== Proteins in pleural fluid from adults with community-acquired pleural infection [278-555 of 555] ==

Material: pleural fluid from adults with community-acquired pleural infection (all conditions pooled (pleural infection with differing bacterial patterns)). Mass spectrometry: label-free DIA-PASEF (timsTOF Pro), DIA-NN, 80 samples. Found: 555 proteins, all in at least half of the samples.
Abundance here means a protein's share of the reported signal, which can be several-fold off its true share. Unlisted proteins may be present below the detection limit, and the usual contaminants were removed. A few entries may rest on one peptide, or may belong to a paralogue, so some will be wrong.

278. CFHR1/CFHR5 – Complement factor H-related protein 1; 71 ppm, found in 74 of 80
279. GSTO1 – Glutathione S-transferase omega-1; 71 ppm, found in 76 of 80
280. ANXA3 – Annexin A3; 71 ppm, found in 64 of 80
281. TRAP1 – Heat shock protein 75 kDa, mitochondrial; 69 ppm, found in 68 of 80
282. CD44 – CD44 antigen; 69 ppm, found in 73 of 80
283. PLIN1 – Perilipin-1; 68 ppm, found in 64 of 80
284. ARF4 – ADP-ribosylation factor 4; 66 ppm, found in 72 of 80
285. PNP – Purine nucleoside phosphorylase; 66 ppm, found in 62 of 80
286. GSTP1 – Glutathione S-transferase P; 65 ppm, found in 69 of 80
287. NAMPT – Nicotinamide phosphoribosyltransferase; 64 ppm, found in 63 of 80
288. IGHV4-4/IGHV4-30-2/IGHV4-34/… – Immunoglobulin heavy variable 4-4; 63 ppm, found in 76 of 80
289. SGSM2 – Small G protein signaling modulator 2; 63 ppm, found in 54 of 80
290. FCN3 – Ficolin-3; 63 ppm, found in 73 of 80
291. PRDX2/PRDX1 – Peroxiredoxin-2; 62 ppm, found in 72 of 80
292. IGHV2-5 – Immunoglobulin heavy variable 2-5; 61 ppm, found in 74 of 80
293. FCGR3A – Low affinity immunoglobulin gamma Fc region receptor III-A; 61 ppm, found in 76 of 80
294. IGLL1 – Immunoglobulin lambda-like polypeptide 1; 60 ppm, found in 67 of 80
295. IGLV3-19 – Immunoglobulin lambda variable 3-19; 59 ppm, found in 75 of 80
296. ANXA1 – Annexin A1; 59 ppm, found in 66 of 80
297. SERPINB10 – Serpin B10; 57 ppm, found in 63 of 80
298. COBL – Protein cordon-bleu; 57 ppm, found in 60 of 80
299. PRG4 – Proteoglycan 4; 57 ppm, found in 72 of 80
300. ARHGDIA – Rho GDP-dissociation inhibitor 1; 56 ppm, found in 69 of 80
301. VCL – Vinculin; 55 ppm, found in 74 of 80
302. H1-5 – Histone H1.5; 54 ppm, found in 61 of 80
303. F13B – Coagulation factor XIII B chain; 54 ppm, found in 73 of 80
304. IGHV1-45 – Immunoglobulin heavy variable 1-45; 53 ppm, found in 65 of 80
305. TAP1 – Antigen peptide transporter 1; 53 ppm, found in 61 of 80
306. IGKV1D-13/IGKV1-13 – Immunoglobulin kappa variable 1D-13; 53 ppm, found in 48 of 80
307. VAT1 – Synaptic vesicle membrane protein VAT-1 homolog; 53 ppm, found in 72 of 80
308. CA1 – Carbonic anhydrase 1; 53 ppm, found in 71 of 80
309. CAPZA2/CAPZA1 – F-actin-capping protein subunit alpha-2; 53 ppm, found in 53 of 80
310. NUMB – Protein numb homolog; 52 ppm, found in 75 of 80
311. PRDX6 – Peroxiredoxin-6; 52 ppm, found in 64 of 80
312. ITGB2 – Integrin beta-2; 51 ppm, found in 65 of 80
313. P4HB – Protein disulfide-isomerase; 51 ppm, found in 73 of 80
314. A0A0J9YY99 – Ig-like domain-containing protein; 50 ppm, found in 60 of 80
315. IGHV3-73 – Immunoglobulin heavy variable 3-73; 50 ppm, found in 62 of 80
316. SERPINE1 – Plasminogen activator inhibitor 1; 50 ppm, found in 72 of 80
317. ITGAM – Integrin alpha-M; 49 ppm, found in 68 of 80
318. GPLD1 – Phosphatidylinositol-glycan-specific phospholipase D; 49 ppm, found in 75 of 80
319. LCAT – Phosphatidylcholine-sterol acyltransferase; 49 ppm, found in 73 of 80
320. MNDA – Myeloid cell nuclear differentiation antigen; 48 ppm, found in 69 of 80
321. CFP – Properdin; 48 ppm, found in 70 of 80
322. SH3BGRL – Adapter SH3BGRL; 47 ppm, found in 55 of 80
323. HABP2 – Factor VII-activating protease; 47 ppm, found in 72 of 80
324. HGFAC – Hepatocyte growth factor activator serine protease; 47 ppm, found in 73 of 80
325. ADIPOQ – Adiponectin; 46 ppm, found in 74 of 80
326. MIF – Macrophage migration inhibitory factor; 46 ppm, found in 66 of 80
327. CSTB – Cystatin-B; 46 ppm, found in 72 of 80
328. HSPA5 – Endoplasmic reticulum chaperone BiP; 46 ppm, found in 78 of 80
329. QSOX1 – Sulfhydryl oxidase 1; 45 ppm, found in 79 of 80
330. WDR1 – WD repeat-containing protein 1; 45 ppm, found in 64 of 80
331. GDI2 – Rab GDP dissociation inhibitor beta; 45 ppm, found in 66 of 80
332. PPIB – Peptidyl-prolyl cis-trans isomerase B; 45 ppm, found in 63 of 80
333. HSPA1A/HSPA1B – Heat shock 70 kDa protein 1A; 45 ppm, found in 68 of 80
334. THBS1 – Thrombospondin-1; 44 ppm, found in 75 of 80
335. LILRA3 – Leukocyte immunoglobulin-like receptor subfamily A member 3; 44 ppm, found in 57 of 80
336. PYGL – Glycogen phosphorylase, liver form; 43 ppm, found in 65 of 80
337. CFHR5 – Complement factor H-related protein 5; 43 ppm, found in 67 of 80
338. PIGR – Polymeric immunoglobulin receptor; 43 ppm, found in 64 of 80
339. SHBG – Sex hormone-binding globulin; 43 ppm, found in 72 of 80
340. POTEI/POTEKP – POTE ankyrin domain family member I; 43 ppm, found in 68 of 80
341. CALR – Calreticulin; 43 ppm, found in 70 of 80
342. ARG1 – Arginase-1; 42 ppm, found in 57 of 80
343. ARPC5 – Actin-related protein 2/3 complex subunit 5; 42 ppm, found in 67 of 80
344. TPM1 – Tropomyosin alpha-1 chain; 42 ppm, found in 58 of 80
345. PSMA7 – Proteasome subunit alpha type-7; 42 ppm, found in 71 of 80
346. TAGLN2 – Transgelin-2; 41 ppm, found in 74 of 80
347. MDH1 – Malate dehydrogenase, cytoplasmic; 41 ppm, found in 64 of 80
348. CAPZA1 – F-actin-capping protein subunit alpha-1; 41 ppm, found in 69 of 80
349. PCOLCE – Procollagen C-endopeptidase enhancer 1; 40 ppm, found in 71 of 80
350. TUBA1B – Tubulin alpha-1B chain; 39 ppm, found in 75 of 80
351. MST1 – Hepatocyte growth factor-like protein; 39 ppm, found in 68 of 80
352. UGP2 – UTP--glucose-1-phosphate uridylyltransferase; 39 ppm, found in 61 of 80
353. FETUB – Fetuin-B; 39 ppm, found in 66 of 80
354. PGAM1 – Phosphoglycerate mutase 1; 39 ppm, found in 66 of 80
355. FSTL1 – Follistatin-related protein 1; 39 ppm, found in 71 of 80
356. TUBA4A – Tubulin alpha-4A chain; 39 ppm, found in 70 of 80
357. COL6A3 – Collagen alpha-3(VI) chain; 39 ppm, found in 79 of 80
358. CARD9 – Caspase recruitment domain-containing protein 9; 38 ppm, found in 63 of 80
359. FCGBP – IgGFc-binding protein; 38 ppm
360. MASP2 – Mannan-binding lectin serine protease 2; 38 ppm, found in 55 of 80
361. CPB2 – Carboxypeptidase B2; 38 ppm, found in 68 of 80
362. IGKV6-21 – Immunoglobulin kappa variable 6-21; 36 ppm, found in 70 of 80
363. CTSD – Cathepsin D; 36 ppm, found in 67 of 80
364. NCF1 – Neutrophil cytosol factor 1; 36 ppm, found in 64 of 80
365. MAN2B1 – Lysosomal alpha-mannosidase; 35 ppm, found in 49 of 80
366. RAB7A – Ras-related protein Rab-7a; 35 ppm, found in 61 of 80
367. CNDP1 – Beta-Ala-His dipeptidase; 35 ppm, found in 70 of 80
368. GGH – Gamma-glutamyl hydrolase; 34 ppm, found in 76 of 80
369. S100P – Protein S100-P; 34 ppm, found in 55 of 80
370. RAB35 – Ras-related protein Rab-35; 34 ppm, found in 40 of 80
371. F5 – Coagulation factor V; 34 ppm, found in 70 of 80
372. ZNF726 – Zinc finger protein 726; 33 ppm, found in 45 of 80
373. PTX3 – Pentraxin-related protein PTX3; 33 ppm, found in 70 of 80
374. G6PD – Glucose-6-phosphate 1-dehydrogenase; 33 ppm, found in 67 of 80
375. RHOA – Transforming protein RhoA; 33 ppm, found in 69 of 80
376. SELENOP – Selenoprotein P; 33 ppm, found in 67 of 80
377. HSPA6 – Heat shock 70 kDa protein 6; 33 ppm, found in 74 of 80
378. CFD – Complement factor D; 32 ppm, found in 73 of 80
379. PARK7 – Parkinson disease protein 7; 32 ppm, found in 61 of 80
380. PGLYRP1 – Peptidoglycan recognition protein 1; 32 ppm, found in 64 of 80
381. FAT2 – Protocadherin Fat 2; 32 ppm, found in 51 of 80
382. IGHV6-1 – Immunoglobulin heavy variable 6-1; 32 ppm, found in 73 of 80
383. TLN1 – Talin-1; 32 ppm, found in 67 of 80
384. IGLV5-45 – Immunoglobulin lambda variable 5-45; 31 ppm, found in 72 of 80
385. CD163 – Scavenger receptor cysteine-rich type 1 protein M130; 31 ppm, found in 74 of 80
386. FCN2 – Ficolin-2; 30 ppm, found in 69 of 80
387. HSPG2 – Basement membrane-specific heparan sulfate proteoglycan core protein; 30 ppm, found in 66 of 80
388. PPIP5K2 – Inositol hexakisphosphate and diphosphoinositol-pentakisphosphate kinase 2; 30 ppm, found in 55 of 80
389. CORO1A – Coronin-1A; 30 ppm, found in 68 of 80
390. GSR – Glutathione reductase, mitochondrial; 30 ppm, found in 54 of 80
391. SOD2 – Superoxide dismutase [Mn], mitochondrial; 29 ppm, found in 70 of 80
392. SH3BGRL3 – SH3 domain-binding glutamic acid-rich-like protein 3; 29 ppm, found in 45 of 80
393. CYRIB – CYFIP-related Rac1 interactor B; 28 ppm, found in 58 of 80
394. DDT – D-dopachrome decarboxylase; 28 ppm, found in 56 of 80
395. IGHV1-69D/IGHV1-69 – Immunoglobulin heavy variable 1-69D; 27 ppm, found in 65 of 80
396. TNC – Tenascin; 27 ppm, found in 69 of 80
397. BST1 – ADP-ribosyl cyclase/cyclic ADP-ribose hydrolase 2; 27 ppm, found in 66 of 80
398. CAPN1 – Calpain-1 catalytic subunit; 27 ppm, found in 66 of 80
399. NME1 – Nucleoside diphosphate kinase A; 27 ppm, found in 61 of 80
400. CHIT1 – Chitotriosidase-1; 27 ppm, found in 55 of 80
401. PLBD1 – Phospholipase B-like 1; 26 ppm, found in 45 of 80
402. PRDX1 – Peroxiredoxin-1; 26 ppm, found in 61 of 80
403. HK3 – Hexokinase-3; 26 ppm, found in 58 of 80
404. H1-4/H1-3/H1-2 – Histone H1.4; 25 ppm, found in 60 of 80
405. F11 – Coagulation factor XI; 25 ppm, found in 70 of 80
406. EFHD2 – EF-hand domain-containing protein D2; 25 ppm, found in 52 of 80
407. IQGAP1 – Ras GTPase-activating-like protein IQGAP1; 25 ppm, found in 69 of 80
408. TFRC – Transferrin receptor protein 1; 25 ppm, found in 73 of 80
409. HSP90AB1 – Heat shock protein HSP 90-beta; 24 ppm, found in 52 of 80
410. PSMA5 – Proteasome subunit alpha type-5; 24 ppm, found in 58 of 80
411. RAC2 – Ras-related C3 botulinum toxin substrate 2; 24 ppm, found in 60 of 80
412. HSP90B1 – Endoplasmin; 23 ppm, found in 69 of 80
413. TUBB/TUBB4B – Tubulin beta chain; 23 ppm, found in 60 of 80
414. MYL12B/MYL12A – Myosin regulatory light chain 12B; 23 ppm, found in 60 of 80
415. SELL – L-selectin; 23 ppm, found in 68 of 80
416. IGFBP3 – Insulin-like growth factor-binding protein 3; 22 ppm, found in 69 of 80
417. PRDX5 – Peroxiredoxin-5, mitochondrial; 22 ppm, found in 55 of 80
418. GNB1/GNB2 – Guanine nucleotide-binding protein G(I)/G(S)/G(T) subunit beta-1; 22 ppm, found in 54 of 80
419. IGLV1-51 – Immunoglobulin lambda variable 1-51; 22 ppm, found in 57 of 80
420. YWHAB – 14-3-3 protein beta/alpha; 21 ppm, found in 55 of 80
421. PSMA3 – Proteasome subunit alpha type-3; 21 ppm, found in 58 of 80
422. COTL1 – Coactosin-like protein; 21 ppm, found in 57 of 80
423. PCBP1 – Poly(rC)-binding protein 1; 21 ppm, found in 54 of 80
424. AHCY – Adenosylhomocysteinase; 20 ppm, found in 48 of 80
425. SERPINA5 – Plasma serine protease inhibitor; 20 ppm, found in 73 of 80
426. SERPINB6 – Serpin B6; 20 ppm, found in 62 of 80
427. HMGB2 – High mobility group protein B2; 20 ppm, found in 51 of 80
428. PEBP1 – Phosphatidylethanolamine-binding protein 1; 20 ppm, found in 47 of 80
429. ICAM1 – Intercellular adhesion molecule 1; 19 ppm, found in 69 of 80
430. PSMB8 – Proteasome subunit beta type-8; 19 ppm, found in 44 of 80
431. GNAI2 – Guanine nucleotide-binding protein G(i) subunit alpha-2; 19 ppm, found in 53 of 80
432. FKBP1A – Peptidyl-prolyl cis-trans isomerase FKBP1A; 19 ppm, found in 50 of 80
433. GYG1 – Glycogenin-1; 19 ppm, found in 60 of 80
434. ARPC1B – Actin-related protein 2/3 complex subunit 1B; 18 ppm, found in 55 of 80
435. MMP2 – 72 kDa type IV collagenase; 18 ppm, found in 70 of 80
436. VCAM1 – Vascular cell adhesion protein 1; 18 ppm, found in 74 of 80
437. FTH1 – Ferritin heavy chain; 18 ppm, found in 56 of 80
438. PKN3 – Serine/threonine-protein kinase N3; 18 ppm, found in 44 of 80
439. THBS4/COMP – Thrombospondin-4; 18 ppm, found in 68 of 80
440. PTPRC – Receptor-type tyrosine-protein phosphatase C; 17 ppm, found in 56 of 80
441. ARF3/ARF1 – ADP-ribosylation factor 3; 17 ppm, found in 61 of 80
442. B2M – Beta-2-microglobulin; 17 ppm, found in 70 of 80
443. EEF2 – Elongation factor 2; 17 ppm, found in 58 of 80
444. RNH1 – Ribonuclease inhibitor; 17 ppm, found in 57 of 80
445. VCP – Transitional endoplasmic reticulum ATPase; 17 ppm, found in 61 of 80
446. SPARC – SPARC; 17 ppm, found in 43 of 80
447. RAP1B – Ras-related protein Rap-1b; 17 ppm, found in 52 of 80
448. DSC2 – Desmocollin-2; 17 ppm, found in 54 of 80
449. PSMA1 – Proteasome subunit alpha type-1; 16 ppm, found in 49 of 80
450. IGKV6D-21/IGKV6D-41 – Immunoglobulin kappa variable 6D-21; 16 ppm, found in 60 of 80
451. PSMB1 – Proteasome subunit beta type-1; 16 ppm, found in 46 of 80
452. ARPC3 – Actin-related protein 2/3 complex subunit 3; 16 ppm, found in 63 of 80
453. MYH14 – Myosin-14; 16 ppm, found in 52 of 80
454. S100A4 – Protein S100-A4; 16 ppm, found in 50 of 80
455. CLIC1 – Chloride intracellular channel protein 1; 16 ppm, found in 63 of 80
456. APOM – Apolipoprotein M; 16 ppm, found in 65 of 80
457. LPA – Apolipoprotein(a); 15 ppm, found in 59 of 80
458. MBL2 – Mannose-binding protein C; 15 ppm, found in 65 of 80
459. SETSIP/SET – Protein SETSIP; 15 ppm, found in 41 of 80
460. QPCT – Glutaminyl-peptide cyclotransferase; 15 ppm, found in 61 of 80
461. COL6A1 – Collagen alpha-1(VI) chain; 15 ppm, found in 64 of 80
462. WARS1 – Tryptophan--tRNA ligase, cytoplasmic; 15 ppm, found in 50 of 80
463. PDIA3 – Protein disulfide-isomerase A3; 14 ppm, found in 48 of 80
464. TYMP – Thymidine phosphorylase; 14 ppm, found in 54 of 80
465. TTBK1 – Tau-tubulin kinase 1; 14 ppm, found in 54 of 80
466. HLA-A – HLA class I histocompatibility antigen, A alpha chain; 14 ppm, found in 52 of 80
467. ANPEP – Aminopeptidase N; 13 ppm, found in 67 of 80
468. MACROH2A1 – Core histone macro-H2A.1; 13 ppm, found in 57 of 80
469. YWHAE – 14-3-3 protein epsilon; 13 ppm, found in 54 of 80
470. PSMA4 – Proteasome subunit alpha type-4; 13 ppm, found in 50 of 80
471. IGHV3-33 – Immunoglobulin heavy variable 3-33; 13 ppm, found in 61 of 80
472. PI16 – Peptidase inhibitor 16; 13 ppm, found in 47 of 80
473. PEPD – Xaa-Pro dipeptidase; 13 ppm, found in 60 of 80
474. IGLV7-46 – Immunoglobulin lambda variable 7-46; 13 ppm, found in 60 of 80
475. FCGR3B – Low affinity immunoglobulin gamma Fc region receptor III-B; 13 ppm, found in 46 of 80
476. UBA1 – Ubiquitin-like modifier-activating enzyme 1; 13 ppm, found in 45 of 80
477. DEFA1/DEFA3 – Neutrophil defensin 1; 13 ppm, found in 43 of 80
478. ACTA2/ACTG2 – Actin, aortic smooth muscle; 13 ppm, found in 44 of 80
479. IGLV6-57 – Immunoglobulin lambda variable 6-57; 12 ppm, found in 61 of 80
480. IGHV1-8 – Immunoglobulin heavy variable 1-8; 12 ppm, found in 48 of 80
481. PSMB2 – Proteasome subunit beta type-2; 12 ppm, found in 58 of 80
482. CAB39 – Calcium-binding protein 39; 12 ppm, found in 48 of 80
483. CDH5 – Cadherin-5; 12 ppm, found in 56 of 80
484. THBS2 – Thrombospondin-2; 12 ppm, found in 53 of 80
485. SPTAN1 – Spectrin alpha chain, non-erythrocytic 1; 12 ppm, found in 50 of 80
486. IGKV1-8 – Immunoglobulin kappa variable 1-8; 12 ppm, found in 68 of 80
487. TCN1 – Transcobalamin-1; 12 ppm, found in 55 of 80
488. SDCBP – Syntenin-1; 12 ppm, found in 52 of 80
489. APEX1 – DNA repair nuclease/redox regulator APEX1; 12 ppm, found in 40 of 80
490. IDH1 – Isocitrate dehydrogenase [NADP] cytoplasmic; 12 ppm, found in 45 of 80
491. CCT8 – T-complex protein 1 subunit theta; 11 ppm, found in 43 of 80
492. CAPNS1 – Calpain small subunit 1; 11 ppm, found in 59 of 80
493. MYL6 – Myosin light polypeptide 6; 11 ppm, found in 59 of 80
494. HEXB – Beta-hexosaminidase subunit beta; 11 ppm, found in 44 of 80
495. HNRNPD – Heterogeneous nuclear ribonucleoprotein D0; 11 ppm, found in 40 of 80
496. H3-7 – Histone H3-7; 11 ppm, found in 45 of 80
497. ERP29 – Endoplasmic reticulum resident protein 29; 11 ppm, found in 51 of 80
498. ENPP4 – Bis(5'-adenosyl)-triphosphatase ENPP4; 10 ppm, found in 42 of 80
499. LMNB1 – Lamin-B1; 10 ppm, found in 45 of 80
500. PTPRJ – Receptor-type tyrosine-protein phosphatase eta; 10 ppm, found in 54 of 80
501. PGM1 – Phosphoglucomutase-1; 9.8 ppm, found in 45 of 80
502. FAH – Fumarylacetoacetase; 9.7 ppm, found in 58 of 80
503. GLOD4 – Glyoxalase domain-containing protein 4; 9.5 ppm, found in 49 of 80
504. VSIG4 – V-set and immunoglobulin domain-containing protein 4; 9.4 ppm, found in 49 of 80
505. IGKV2-40/IGKV2D-40 – Immunoglobulin kappa variable 2-40; 9.4 ppm, found in 50 of 80
506. IGLV1-50/IGLV1-40 – Probable non-functional immunoglobulin lambda variable 1-50; 9.4 ppm, found in 51 of 80
507. F13A1 – Coagulation factor XIII A chain; 9.3 ppm, found in 56 of 80
508. IGHV1-24 – Immunoglobulin heavy variable 1-24; 9.2 ppm, found in 41 of 80
509. FCN1 – Ficolin-1; 9.1 ppm, found in 46 of 80
510. CPNE3 – Copine-3; 9 ppm, found in 47 of 80
511. HPRT1 – Hypoxanthine-guanine phosphoribosyltransferase; 8.9 ppm, found in 47 of 80
512. IGLV3-21 – Immunoglobulin lambda variable 3-21; 8.9 ppm, found in 48 of 80
513. VNN2 – Pantetheine hydrolase VNN2; 8.8 ppm, found in 47 of 80
514. S100A11 – Protein S100-A11; 8.7 ppm, found in 54 of 80
515. ANXA6 – Annexin A6; 8.6 ppm, found in 50 of 80
516. NPEPPS – Puromycin-sensitive aminopeptidase; 8.6 ppm, found in 44 of 80
517. COL5A1 – Collagen alpha-1(V) chain; 8.5 ppm, found in 41 of 80
518. PSMA2 – Proteasome subunit alpha type-2; 8.4 ppm, found in 41 of 80
519. MXRA5 – Matrix-remodeling-associated protein 5; 8.3 ppm, found in 43 of 80
520. CDC42 – Cell division control protein 42 homolog; 8.1 ppm, found in 54 of 80
521. VASN – Vasorin; 8 ppm, found in 42 of 80
522. PSMB4 – Proteasome subunit beta type-4; 7.9 ppm, found in 45 of 80
523. PSME1 – Proteasome activator complex subunit 1; 7.7 ppm, found in 45 of 80
524. EEF1G – Elongation factor 1-gamma; 7.7 ppm, found in 48 of 80
525. HK1/HK3 – Hexokinase-1; 7.4 ppm, found in 42 of 80
526. PGLS – 6-phosphogluconolactonase; 7.2 ppm, found in 45 of 80
527. GMFG – Glia maturation factor gamma; 7.1 ppm, found in 50 of 80
528. PRDX3 – Thioredoxin-dependent peroxide reductase, mitochondrial; 6.7 ppm, found in 47 of 80
529. RAB11A/RAB11B – Ras-related protein Rab-11A; 6.6 ppm, found in 51 of 80
530. MASP1 – Mannan-binding lectin serine protease 1; 6.2 ppm, found in 56 of 80
531. TUBB4B – Tubulin beta-4B chain; 6.2 ppm, found in 43 of 80
532. GLIPR2 – Golgi-associated plant pathogenesis-related protein 1; 6.2 ppm, found in 60 of 80
533. MDH2 – Malate dehydrogenase, mitochondrial; 6.1 ppm, found in 42 of 80
534. APOC4 – Apolipoprotein C-IV; 5.9 ppm, found in 46 of 80
535. LPCAT4 – Lysophospholipid acyltransferase LPCAT4; 5.8 ppm, found in 46 of 80
536. PSMB3 – Proteasome subunit beta type-3; 5.6 ppm, found in 42 of 80
537. CDA – Cytidine deaminase; 5.5 ppm, found in 41 of 80
538. YWHAG – 14-3-3 protein gamma; 5.4 ppm, found in 52 of 80
539. YWHAH – 14-3-3 protein eta; 5.3 ppm, found in 40 of 80
540. EEF1A2 – Elongation factor 1-alpha 2; 4.6 ppm, found in 48 of 80
541. COL15A1 – Collagen alpha-1(XV) chain; 4.5 ppm, found in 44 of 80
542. SOD3 – Extracellular superoxide dismutase [Cu-Zn]; 4.4 ppm, found in 40 of 80
543. IGLV5-37 – Immunoglobulin lambda variable 5-37; 4.1 ppm, found in 45 of 80
544. CAND1 – Cullin-associated NEDD8-dissociated protein 1; 4.1 ppm, found in 41 of 80
545. GLRX – Glutaredoxin-1; 3.9 ppm, found in 43 of 80
546. SFTPB – Pulmonary surfactant-associated protein B; 3.8 ppm, found in 46 of 80
547. DBNL – Drebrin-like protein; 3.7 ppm, found in 40 of 80
548. EEF1A1/EEF1A1P5 – Elongation factor 1-alpha 1; 3.4 ppm, found in 43 of 80
549. CETP – Cholesteryl ester transfer protein; 3.2 ppm, found in 45 of 80
550. ABI3BP – Target of Nesh-SH3; 2.7 ppm, found in 51 of 80
551. CTBS – Di-N-acetylchitobiase; 2.6 ppm, found in 46 of 80
552. LDHAL6B – L-lactate dehydrogenase A-like 6B; 2.3 ppm, found in 40 of 80
553. LGALS1 – Galectin-1; 2 ppm, found in 42 of 80
554. IGHV2-26 – Immunoglobulin heavy variable 2-26; 1.9 ppm, found in 40 of 80
555. HNRNPK – Heterogeneous nuclear ribonucleoprotein K; 1.8 ppm, found in 40 of 80